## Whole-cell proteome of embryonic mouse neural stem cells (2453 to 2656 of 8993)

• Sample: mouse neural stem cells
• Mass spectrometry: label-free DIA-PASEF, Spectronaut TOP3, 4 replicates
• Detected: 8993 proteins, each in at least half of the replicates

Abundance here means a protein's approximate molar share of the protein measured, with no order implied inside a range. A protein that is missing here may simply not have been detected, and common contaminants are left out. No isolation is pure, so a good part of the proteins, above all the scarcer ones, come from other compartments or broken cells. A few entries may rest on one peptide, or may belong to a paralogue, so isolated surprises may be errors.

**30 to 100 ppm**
{"gene": "Abcb7", "description": "Iron-sulfur clusters transporter ABCB7, mitochondrial", "usual location": "mitochondrion"}
{"gene": "Abraxas2", "description": "BRISC complex subunit Abraxas 2", "usual location": "cytoplasm and nucleus"}
{"gene": "Acacb", "description": "Acetyl-CoA carboxylase 2", "usual location": "mitochondrion"}
{"gene": "Actr10", "description": "Actin-related protein 10", "usual location": "cytoplasm and cytoskeleton"}
{"gene": "Akt1s1", "description": "Proline-rich AKT1 substrate 1", "usual location": "cytoplasm and cytosol"}
{"gene": "Amer2", "description": "APC membrane recruitment protein 2", "usual location": "cell membrane"}
{"gene": "Ankle2", "description": "Ankyrin repeat and LEM domain-containing protein 2", "usual location": "endoplasmic reticulum"}
{"gene": "Apoo", "description": "MICOS complex subunit Mic26", "usual location": "mitochondrion and endoplasmic reticulum"}
{"gene": "Arid1a", "description": "AT-rich interactive domain-containing protein 1A", "usual location": "nucleus"}
{"gene": "Atg3", "description": "Ubiquitin-like-conjugating enzyme ATG3", "usual location": "cytoplasm"}
{"gene": "Auts2", "description": "Autism susceptibility gene 2 protein homolog", "usual location": "nucleus and cytoplasm"}
{"gene": "Bod1l", "description": "Biorientation of chromosomes in cell division protein 1-like 1", "usual location": "chromosome"}
{"gene": "Brd3", "description": "Bromodomain-containing protein 3", "usual location": "nucleus and chromosome"}
{"gene": "Bud23", "description": "18S rRNA (guanine-N(7))-methyltransferase", "usual location": "nucleus and nucleoplasm"}
{"gene": "Capns1", "description": "Calpain small subunit 1", "usual location": "cytoplasm and cell membrane"}
{"gene": "Cask", "description": "Peripheral plasma membrane protein CASK", "usual location": "nucleus and cytoplasm"}
{"gene": "Ccdc25", "description": "Coiled-coil domain-containing protein 25", "usual location": "cell membrane and endomembrane system"}
{"gene": "Ccdc43", "description": "Coiled-coil domain-containing protein 43", "usual location": ""}
{"gene": "Ccnd2", "description": "G1/S-specific cyclin-D2", "usual location": "nucleus and cytoplasm"}
{"gene": "Cdc20", "description": "Cell division cycle protein 20 homolog", "usual location": "cytoplasm and cytoskeleton"}
{"gene": "Cdc42se2", "description": "CDC42 small effector protein 2", "usual location": "cytoplasm and cytoskeleton"}
{"gene": "Cetn3", "description": "Centrin-3", "usual location": "cytoplasm and cytoskeleton"}
{"gene": "Chaf1a", "description": "Chromatin assembly factor 1 subunit A", "usual location": "nucleus"}
{"gene": "Chmp1b1", "description": "Charged multivesicular body protein 1B1", "usual location": "cytoplasm and cytosol"}
{"gene": "Chmp2b", "description": "Charged multivesicular body protein 2b", "usual location": "cytoplasm and cytosol"}
{"gene": "Ciao1", "description": "Probable cytosolic iron-sulfur protein assembly protein CIAO1", "usual location": "cytoplasm"}
{"gene": "Cnot7", "description": "CCR4-NOT transcription complex subunit 7", "usual location": "nucleus and cytoplasm"}
{"gene": "Cnpy4", "description": "Protein canopy homolog 4", "usual location": "secreted"}
{"gene": "Coasy", "description": "Bifunctional coenzyme A synthase", "usual location": "cytoplasm and mitochondrion"}
{"gene": "Csrp1", "description": "Cysteine and glycine-rich protein 1", "usual location": "nucleus"}
{"gene": "Cwc27", "description": "Spliceosome-associated protein CWC27 homolog", "usual location": "nucleus"}
{"gene": "Cwf19l1", "description": "CWF19-like protein 1", "usual location": ""}
{"gene": "Cyfip2", "description": "Cytoplasmic FMR1-interacting protein 2", "usual location": "cytoplasm and nucleus"}
{"gene": "Cyth1", "description": "Cytohesin-1", "usual location": "cell membrane and cytoplasm"}
{"gene": "Dctd", "description": "Deoxycytidylate deaminase", "usual location": ""}
{"gene": "Dctn6", "description": "Dynactin subunit 6", "usual location": "cytoplasm and cytoskeleton"}
{"gene": "Dhcr24", "description": "Delta(24)-sterol reductase", "usual location": "endoplasmic reticulum and Golgi"}
{"gene": "Diaph1", "description": "Protein diaphanous homolog 1", "usual location": "cell membrane and cell projection"}
{"gene": "Dimt1", "description": "Dimethyladenosine transferase", "usual location": "nucleus and nucleoplasm"}
{"gene": "Dnajc10", "description": "DnaJ homolog subfamily C member 10", "usual location": "endoplasmic reticulum"}
{"gene": "Drg2", "description": "Developmentally-regulated GTP-binding protein 2", "usual location": "nucleus and cytoplasm"}
{"gene": "Efl1", "description": "Elongation factor-like GTPase 1", "usual location": ""}
{"gene": "Efnb2", "description": "Ephrin-B2", "usual location": "cell membrane and cell junction"}
{"gene": "Eif2b1", "description": "Translation initiation factor eIF2B subunit alpha", "usual location": "cytoplasm and cytosol"}
{"gene": "Emc2", "description": "ER membrane protein complex subunit 2", "usual location": "endoplasmic reticulum"}
{"gene": "Emc3", "description": "ER membrane protein complex subunit 3", "usual location": "endoplasmic reticulum"}
{"gene": "Emc4", "description": "ER membrane protein complex subunit 4", "usual location": "endoplasmic reticulum"}
{"gene": "Eomes", "description": "Eomesodermin homolog", "usual location": "nucleus"}
{"gene": "Ephb2", "description": "Ephrin type-B receptor 2", "usual location": "cell membrane and cell projection"}
{"gene": "Exoc3", "description": "Exocyst complex component 3", "usual location": "cytoplasm and perinuclear region"}
{"gene": "FAM120A", "description": "Constitutive coactivator of PPAR-gamma-like protein 1", "usual location": "cytoplasm and cell membrane"}
{"gene": "Fip1l1", "description": "Pre-mRNA 3'-end-processing factor FIP1", "usual location": "nucleus"}
{"gene": "Fkbp10", "description": "Peptidyl-prolyl cis-trans isomerase FKBP10", "usual location": "endoplasmic reticulum"}
{"gene": "Fkbp9", "description": "Peptidyl-prolyl cis-trans isomerase FKBP9", "usual location": "endoplasmic reticulum"}
{"gene": "Fndc3a", "description": "Fibronectin type-III domain-containing protein 3A", "usual location": "Golgi"}
{"gene": "Fnta", "description": "Protein farnesyltransferase/geranylgeranyltransferase type-1 subunit alpha", "usual location": ""}
{"gene": "Gatad2a", "description": "Transcriptional repressor p66 alpha", "usual location": "nucleus and chromosome"}
{"gene": "Gfpt1", "description": "Glutamine--fructose-6-phosphate aminotransferase [isomerizing] 1", "usual location": ""}
{"gene": "Gins2", "description": "DNA replication complex GINS protein PSF2", "usual location": "nucleus and chromosome"}
{"gene": "Glrx5", "description": "Glutaredoxin-related protein 5, mitochondrial", "usual location": "mitochondrion"}
{"gene": "Gls", "description": "Glutaminase kidney isoform, mitochondrial", "usual location": "mitochondrion and cytoplasm"}
{"gene": "Gmppb", "description": "Mannose-1-phosphate guanylyltransferase catalytic subunit beta", "usual location": "cytoplasm"}
{"gene": "Golph3", "description": "Golgi phosphoprotein 3", "usual location": "Golgi and mitochondrion"}
{"gene": "Golt1b", "description": "Vesicle transport protein GOT1B", "usual location": "Golgi"}
{"gene": "Gpatch8", "description": "G patch domain-containing protein 8", "usual location": ""}
{"gene": "Gss", "description": "Glutathione synthetase", "usual location": ""}
{"gene": "Gtf3c1", "description": "General transcription factor 3C polypeptide 1", "usual location": "nucleus"}
{"gene": "Guf1", "description": "Translation factor Guf1, mitochondrial", "usual location": "mitochondrion"}
{"gene": "Hm13", "description": "Signal peptide peptidase", "usual location": "endoplasmic reticulum and membrane"}
{"gene": "Igsf8", "description": "Immunoglobulin superfamily member 8", "usual location": "cell membrane"}
{"gene": "Inppl1", "description": "Phosphatidylinositol 3,4,5-trisphosphate 5-phosphatase 2", "usual location": "cytoplasm and cytosol"}
{"gene": "Ints3", "description": "Integrator complex subunit 3", "usual location": "nucleus and cytoplasm"}
{"gene": "Isg20l2", "description": "Interferon-stimulated 20 kDa exonuclease-like 2", "usual location": "nucleus and nucleolus"}
{"gene": "Isyna1", "description": "Inositol-3-phosphate synthase 1", "usual location": "cytoplasm"}
{"gene": "Kif22", "description": "Kinesin-like protein KIF22", "usual location": "nucleus and cytoplasm"}
{"gene": "Lamp2", "description": "Lysosome-associated membrane glycoprotein 2", "usual location": "lysosome and endosome membrane"}
{"gene": "Lamtor1", "description": "Ragulator complex protein LAMTOR1", "usual location": "lysosome and late endosome membrane"}
{"gene": "Luzp1", "description": "Leucine zipper protein 1", "usual location": "cytoplasm and cytoskeleton"}
{"gene": "Map1lc3a", "description": "Microtubule-associated protein 1 light chain 3 alpha", "usual location": "endomembrane system and cytoplasmic vesicle"}
{"gene": "Map2k4", "description": "Dual specificity mitogen-activated protein kinase kinase 4", "usual location": "cytoplasm and nucleus"}
{"gene": "Me2", "description": "NAD-dependent malic enzyme, mitochondrial", "usual location": "mitochondrion"}
{"gene": "Med16", "description": "Mediator of RNA polymerase II transcription subunit 16", "usual location": "nucleus"}
{"gene": "Men1", "description": "Menin", "usual location": "nucleus"}
{"gene": "Mettl3", "description": "N(6)-adenosine-methyltransferase catalytic subunit METTL3", "usual location": "nucleus and cytoplasm"}
{"gene": "Mocs3", "description": "Adenylyltransferase and sulfurtransferase MOCS3", "usual location": "cytoplasm and cytosol"}
{"gene": "Mrpl15", "description": "Large ribosomal subunit protein uL15m", "usual location": "mitochondrion"}
{"gene": "Mrpl39", "description": "Large ribosomal subunit protein mL39", "usual location": "mitochondrion"}
{"gene": "Mrpl4", "description": "Large ribosomal subunit protein uL4m", "usual location": "mitochondrion"}
{"gene": "Mrps23", "description": "Small ribosomal subunit protein mS23", "usual location": "mitochondrion"}
{"gene": "Mrps27", "description": "Small ribosomal subunit protein mS27", "usual location": "cytoplasm and mitochondrion"}
{"gene": "Mrps6", "description": "Small ribosomal subunit protein bS6m", "usual location": "mitochondrion"}
{"gene": "Mydgf", "description": "Myeloid-derived growth factor", "usual location": "secreted and endoplasmic reticulum"}
{"gene": "Naa30", "description": "N-alpha-acetyltransferase 30", "usual location": "cytoplasm and nucleus"}
{"gene": "Naa35", "description": "N-alpha-acetyltransferase 35, NatC auxiliary subunit", "usual location": "cytoplasm"}
{"gene": "Nat10", "description": "RNA cytidine acetyltransferase", "usual location": "nucleus and nucleolus"}
{"gene": "Ncan", "description": "Neurocan core protein", "usual location": "secreted"}
{"gene": "Nck2", "description": "Cytoplasmic protein NCK2", "usual location": "cytoplasm and endoplasmic reticulum"}
{"gene": "Ndc1", "description": "Nucleoporin NDC1", "usual location": "nucleus and nuclear pore complex"}
{"gene": "Nedd1", "description": "Protein NEDD1", "usual location": "cytoplasm and cytoskeleton"}
{"gene": "Nfib", "description": "Nuclear factor 1 B-type", "usual location": "nucleus"}
{"gene": "Nfyb", "description": "Nuclear transcription factor Y subunit beta", "usual location": "nucleus"}
{"gene": "Nifk", "description": "MKI67 FHA domain-interacting nucleolar phosphoprotein", "usual location": "nucleus and nucleolus"}
{"gene": "Nipsnap3b", "description": "Protein NipSnap homolog 3B", "usual location": "cytoplasm and cytosol"}
{"gene": "Nme7", "description": "Nucleoside diphosphate kinase homolog 7", "usual location": "cytoplasm and cytoskeleton"}
{"gene": "Noc2l", "description": "Nucleolar complex protein 2 homolog", "usual location": "nucleus and nucleoplasm"}
{"gene": "Nop9", "description": "Nucleolar protein 9", "usual location": ""}
{"gene": "Nrbp1", "description": "Nuclear receptor-binding protein", "usual location": "cytoplasm and cell cortex"}
{"gene": "Nt5c2", "description": "Cytosolic purine 5'-nucleotidase", "usual location": "cytoplasm and cytosol"}
{"gene": "Nubp2", "description": "Cytosolic Fe-S cluster assembly factor NUBP2", "usual location": "nucleus and cytoplasm"}
{"gene": "Nudt2", "description": "Bis(5'-nucleosyl)-tetraphosphatase [asymmetrical]", "usual location": ""}
{"gene": "Nup58", "description": "Nucleoporin p58/p45", "usual location": "nucleus and nuclear pore complex"}
{"gene": "Osbp", "description": "Oxysterol-binding protein 1", "usual location": "cytoplasm and cytosol"}
{"gene": "Parn", "description": "Poly(A)-specific ribonuclease PARN", "usual location": "nucleus and cytoplasm"}
{"gene": "Pbx2", "description": "Pre-B-cell leukemia transcription factor 2", "usual location": "nucleus"}
{"gene": "Pcyox1", "description": "Prenylcysteine oxidase 1", "usual location": "lysosome"}
{"gene": "Pde12", "description": "2',5'-phosphodiesterase 12", "usual location": "mitochondrion"}
{"gene": "Pde6d", "description": "Retinal rod rhodopsin-sensitive cGMP 3',5'-cyclic phosphodiesterase subunit delta", "usual location": "cytoplasm and cytosol"}
{"gene": "Pex19", "description": "Peroxisomal biogenesis factor 19", "usual location": "cytoplasm and peroxisome"}
{"gene": "Phf21b", "description": "PHD finger protein 21B", "usual location": ""}
{"gene": "Pih1d1", "description": "PIH1 domain-containing protein 1", "usual location": "nucleus"}
{"gene": "Pitpna", "description": "Phosphatidylinositol transfer protein alpha isoform", "usual location": "cytoplasm and nucleus"}
{"gene": "Pitpnc1", "description": "Cytoplasmic phosphatidylinositol transfer protein 1", "usual location": "cytoplasm and nucleus"}
{"gene": "Plpbp", "description": "Pyridoxal phosphate homeostasis protein", "usual location": ""}
{"gene": "Ppef2", "description": "Serine/threonine-protein phosphatase with EF-hands 2", "usual location": ""}
{"gene": "Ppil2", "description": "RING-type E3 ubiquitin-protein ligase PPIL2", "usual location": "nucleus"}
{"gene": "Ppp1r2", "description": "Protein phosphatase inhibitor 2", "usual location": ""}
{"gene": "Ppt1", "description": "Palmitoyl-protein thioesterase 1", "usual location": "lysosome and secreted"}
{"gene": "Ppwd1", "description": "Peptidylprolyl isomerase domain and WD repeat-containing protein 1", "usual location": "nucleus"}
{"gene": "Pqbp1", "description": "Polyglutamine-binding protein 1", "usual location": "nucleus and cytoplasmic granule"}
{"gene": "Psme3ip1", "description": "PSME3-interacting protein", "usual location": "nucleus"}
{"gene": "Ptprz1", "description": "Receptor-type tyrosine-protein phosphatase zeta", "usual location": "cell membrane and secreted"}
{"gene": "Pts", "description": "6-pyruvoyl tetrahydrobiopterin synthase", "usual location": ""}
{"gene": "Pus10", "description": "tRNA pseudouridine synthase Pus10", "usual location": "nucleus and cytoplasm"}
{"gene": "Pus7", "description": "Pseudouridylate synthase 7 homolog", "usual location": "nucleus"}
{"gene": "Pwwp3a", "description": "PWWP domain-containing DNA repair factor 3A", "usual location": "nucleus"}
{"gene": "Rabgap1", "description": "Rab GTPase-activating protein 1", "usual location": "cytoplasm and cytosol"}
{"gene": "Rabl6", "description": "Rab-like protein 6", "usual location": "nucleus and cytoplasm"}
{"gene": "Rars2", "description": "Probable arginine--tRNA ligase, mitochondrial", "usual location": "mitochondrion"}
{"gene": "Rbpj", "description": "Recombining binding protein suppressor of hairless", "usual location": "nucleus and cytoplasm"}
{"gene": "Rcbtb2", "description": "RCC1 and BTB domain-containing protein 2", "usual location": "cytoplasmic vesicle and secretory vesicle"}
{"gene": "Reep3", "description": "Receptor expression-enhancing protein 3", "usual location": "endoplasmic reticulum"}
{"gene": "Rere", "description": "Arginine-glutamic acid dipeptide repeats protein", "usual location": "nucleus and pml body"}
{"gene": "Rfk", "description": "Riboflavin kinase", "usual location": "cytoplasm"}
{"gene": "Rfx3", "description": "Transcription factor RFX3", "usual location": "nucleus"}
{"gene": "Ric8a", "description": "Chaperone Ric-8A", "usual location": "cytoplasm and cell cortex"}
{"gene": "Riox2", "description": "Ribosomal oxygenase 2", "usual location": "nucleus and nucleolus"}
{"gene": "Rnpepl1", "description": "Aminopeptidase RNPEPL1", "usual location": ""}
{"gene": "Rpl37", "description": "Large ribosomal subunit protein eL37", "usual location": "cytoplasm"}
{"gene": "Rps19bp1", "description": "Active regulator of SIRT1", "usual location": "nucleus and nucleolus"}
{"gene": "Scyl1", "description": "N-terminal kinase-like protein", "usual location": "cytoplasm and cytoskeleton"}
{"gene": "Slc12a7", "description": "Solute carrier family 12 member 7", "usual location": "cell membrane"}
{"gene": "Slc16a3", "description": "Monocarboxylate transporter 4", "usual location": "cell membrane and basolateral cell membrane"}
{"gene": "Slc35b2", "description": "Adenosine 3'-phospho 5'-phosphosulfate transporter 1", "usual location": "Golgi"}
{"gene": "Slc7a5", "description": "Large neutral amino acids transporter small subunit 1", "usual location": "apical cell membrane and cell membrane"}
{"gene": "Sox1", "description": "Transcription factor SOX-1", "usual location": "nucleus"}
{"gene": "Spart", "description": "Spartin", "usual location": "cytoplasm and midbody"}
{"gene": "Spout1", "description": "28S rRNA (uridine-N(3))-methyltransferase", "usual location": "cytoplasm and cytoskeleton"}
{"gene": "Srgap3", "description": "SLIT-ROBO Rho GTPase-activating protein 3", "usual location": ""}
{"gene": "Ssbp1", "description": "Single-stranded DNA-binding protein, mitochondrial", "usual location": "mitochondrion"}
{"gene": "Ssu72", "description": "RNA polymerase II subunit A C-terminal domain phosphatase SSU72", "usual location": "nucleus and cytoplasm"}
{"gene": "Strn", "description": "Striatin", "usual location": "cytoplasm and membrane"}
{"gene": "Suds3", "description": "Sin3 histone deacetylase corepressor complex component SDS3", "usual location": "nucleus"}
{"gene": "Supv3l1", "description": "ATP-dependent RNA helicase SUPV3L1, mitochondrial", "usual location": "nucleus and mitochondrion"}
{"gene": "Sytl3", "description": "Synaptotagmin-like protein 3", "usual location": "endomembrane system"}
{"gene": "Tab1", "description": "TGF-beta-activated kinase 1 and MAP3K7-binding protein 1", "usual location": "cytoplasm and cytosol"}
{"gene": "Taco1", "description": "Translational activator of cytochrome c oxidase 1", "usual location": "mitochondrion"}
{"gene": "Tdp1", "description": "Tyrosyl-DNA phosphodiesterase 1", "usual location": "nucleus and cytoplasm"}
{"gene": "Tdrd3", "description": "Tudor domain-containing protein 3", "usual location": "cytoplasm and nucleus"}
{"gene": "Tex10", "description": "Testis-expressed protein 10", "usual location": "nucleus and nucleolus"}
{"gene": "Tfip11", "description": "Tuftelin-interacting protein 11", "usual location": "cytoplasm and nucleus"}
{"gene": "Thoc1", "description": "THO complex subunit 1", "usual location": "nucleus and nucleoplasm"}
{"gene": "Thoc3", "description": "THO complex subunit 3", "usual location": "nucleus"}
{"gene": "Timm44", "description": "Mitochondrial import inner membrane translocase subunit TIM44", "usual location": "mitochondrion"}
{"gene": "Top3b", "description": "DNA topoisomerase 3-beta-1", "usual location": ""}
{"gene": "Trrap", "description": "Transformation/transcription domain-associated protein", "usual location": "nucleus"}
{"gene": "Tsr2", "description": "Pre-rRNA-processing protein TSR2 homolog", "usual location": ""}
{"gene": "Ttc27", "description": "Tetratricopeptide repeat protein 27", "usual location": ""}
{"gene": "Tubgcp3", "description": "Gamma-tubulin complex component 3", "usual location": "cytoplasm and cytoskeleton"}
{"gene": "Tut4", "description": "Terminal uridylyltransferase 4", "usual location": "nucleus and cytoplasm"}
{"gene": "Ube2a", "description": "Ubiquitin-conjugating enzyme E2 A", "usual location": "late endosome and lysosome"}
{"gene": "Ube2d1", "description": "Ubiquitin-conjugating enzyme E2 D1", "usual location": "cytoplasm"}
{"gene": "Ube2h", "description": "Ubiquitin-conjugating enzyme E2 H", "usual location": ""}
{"gene": "Ube2z", "description": "Ubiquitin-conjugating enzyme E2 Z", "usual location": "cytoplasm and nucleus"}
{"gene": "Ubl7", "description": "Ubiquitin-like protein 7", "usual location": ""}
{"gene": "Ubr1", "description": "E3 ubiquitin-protein ligase UBR1", "usual location": "cytoplasm and cytosol"}
{"gene": "Uck2", "description": "Uridine-cytidine kinase 2", "usual location": ""}
{"gene": "Uqcr11", "description": "Cytochrome b-c1 complex subunit 10", "usual location": "mitochondrion"}
{"gene": "Usp15", "description": "Ubiquitin carboxyl-terminal hydrolase 15", "usual location": "cytoplasm and nucleus"}
{"gene": "Utp20", "description": "Small subunit processome component 20 homolog", "usual location": "nucleus and nucleolus"}
{"gene": "Vkorc1l1", "description": "Vitamin K epoxide reductase complex subunit 1-like protein 1", "usual location": "endoplasmic reticulum"}
{"gene": "Vps52", "description": "Vacuolar protein sorting-associated protein 52 homolog", "usual location": "Golgi and endosome membrane"}
{"gene": "Wac", "description": "WW domain-containing adapter protein with coiled-coil", "usual location": "nucleus"}
{"gene": "Wapl", "description": "Wings apart-like protein homolog", "usual location": "nucleus and chromosome"}
{"gene": "Wasl", "description": "Actin nucleation-promoting factor WASL", "usual location": "cytoplasm and cytoskeleton"}
{"gene": "Wdr33", "description": "pre-mRNA 3' end processing protein WDR33", "usual location": "nucleus"}
{"gene": "Wdr89", "description": "WD repeat-containing protein 89", "usual location": ""}
{"gene": "Xrcc1", "description": "DNA repair protein XRCC1", "usual location": "nucleus and chromosome"}
{"gene": "Zc2hc1a", "description": "Zinc finger C2HC domain-containing protein 1A", "usual location": ""}
{"gene": "Zc3h14", "description": "Zinc finger CCCH domain-containing protein 14", "usual location": "nucleus"}
{"gene": "Zc3hav1l", "description": "Zinc finger CCCH-type antiviral protein 1-like", "usual location": ""}
{"gene": "Zfp91", "description": "E3 ubiquitin-protein ligase ZFP91", "usual location": "nucleus"}
{"gene": "Znf48", "description": "Zinc finger protein 48", "usual location": "nucleus"}
{"gene": "Zpr1", "description": "Zinc finger protein ZPR1", "usual location": "nucleus and cytoplasm"}
{"gene": "Zscan21", "description": "Zinc finger and SCAN domain-containing protein 21", "usual location": "nucleus"}